== Homo sapiens DAGLA – Diacylglycerol lipase-alpha ==

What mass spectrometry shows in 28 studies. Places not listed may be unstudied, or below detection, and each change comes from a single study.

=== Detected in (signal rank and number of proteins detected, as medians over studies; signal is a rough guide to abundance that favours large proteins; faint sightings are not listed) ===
* cerebellum	#1600 of 3700 (4 studies, 710 to 2000)
* prefrontal cortex	#2600 of 8500 (1 study)
* Purkinje cells	#1700 of 3400 (1 study)
* white matter	#2800 of 6900 (1 study)
* hippocampus	#2500 of 5300 (1 study)
* CA1 region of hippocampus	#2600 of 5300 (1 study)
* cerebral cortex	#2700 of 5500 (3 studies, 2200 to 3800)
* entorhinal cortex	#2800 of 4800 (1 study)
* perirhinal cortex	#2800 of 4900 (1 study)
* brain	#3300 of 6300 (1 study)
* dentate gyrus	#3000 of 4900 (1 study)
* induced hepatocytes	#3300 of 5900 (1 study)
* temporal cortex	#3100 of 4800 (2 studies, 2900 to 3300)
* patient-derived tumoroids	#3900 of 6600 (1 study)
* HepG2 cells	#4700 of 8200 (1 study)
* TT cells	#5300 of 8100 (1 study)
* COR-L24 cells	#5700 of 8500 (1 study)

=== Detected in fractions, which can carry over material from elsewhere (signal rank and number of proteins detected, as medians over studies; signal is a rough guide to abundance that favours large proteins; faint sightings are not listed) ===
* cerebral cortex, synaptoneurosomes	#1600 of 5400 (1 study)

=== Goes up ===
* gefitinib-resistant HCC827/GR vs parental HCC827 [human HCC827 lung adenocarcinoma cells]: quantified only in GR resistant (n=3)
* 10 mM FAC vs untreated [human Huh7 hepatoma cells]: 1.7× (n=4)
* 10 mM FAC with copper vs untreated [human Huh7 hepatoma cells]: 1.7× (n=4)
* induced hepatocytes vs iPSCs, both control [induced hepatocytes differentiated from human iPSCs in culture vs human induced pluripotent stem cells]: quantified only in iHep control (n=5)
* Ngn2-induced neurons (18 days) vs hiPSCs [human hiPSC-derived Ngn2-induced neurons vs human hiPSCs]: 2.8× (n=2)
* day 4 vs day 0 of neuronal differentiation [H9 human embryonic stem cells differentiating into induced neurons by NGN2 induction]: 1.5× (n=2)
* day 6 vs day 0 of neuronal differentiation [H9 human embryonic stem cells differentiating into induced neurons by NGN2 induction]: 1.6× (n=2)
* day 8 vs day 0 of neuronal differentiation [H9 human embryonic stem cells differentiating into induced neurons by NGN2 induction]: 1.8× (n=2)
* day 10 vs day 0 of neuronal differentiation [H9 human embryonic stem cells differentiating into induced neurons by NGN2 induction]: 2.2× (n=2)
* day 12 vs day 0 of neuronal differentiation [H9 human embryonic stem cells differentiating into induced neurons by NGN2 induction]: 2.7× (n=2)
* day 11 of differentiation vs day 0 iPSCs [human Ff-I01 iPSCs differentiated into hepatocyte-like cells in 2D culture]: 2× (n=3)
* day 13 of differentiation vs day 0 iPSCs [human Ff-I01 iPSCs differentiated into hepatocyte-like cells in 2D culture]: 3.8× (n=3)
* day 17 of differentiation vs day 0 iPSCs [human Ff-I01 iPSCs differentiated into hepatocyte-like cells in 2D culture]: 15× (n=2)
* day 21 of differentiation vs day 0 iPSCs [human Ff-I01 iPSCs differentiated into hepatocyte-like cells in 2D culture]: 7× (n=3)

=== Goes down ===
* HNF4A DNA-binding domain deletion vs wild type, at day 16 [immature hepatocytes (day 16 of differentiation) derived from human embryonic stem cells]: quantified only in Day 16 WT (n=4)
* diclofenac vs DMSO vehicle [human HepG2 hepatoma cells]: 2.5× (n=3)

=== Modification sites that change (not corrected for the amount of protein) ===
* S732 phosphorylation (Q9Y4D2): 10% serum (10 min) vs untreated [human ML-1 cells]: 2.9× lower (n=4)
* S743 phosphorylation (Q9Y4D2): glucagon vs vehicle [human hepatocellular carcinoma cells, phosphopeptide-enriched]: 2.1× lower (n=4)
* T1023 phosphorylation (Q9Y4D2): MRTX1257 (72 h) vs DMSO [human NCI-H358 lung cancer cells]: 2.4× higher (n=4)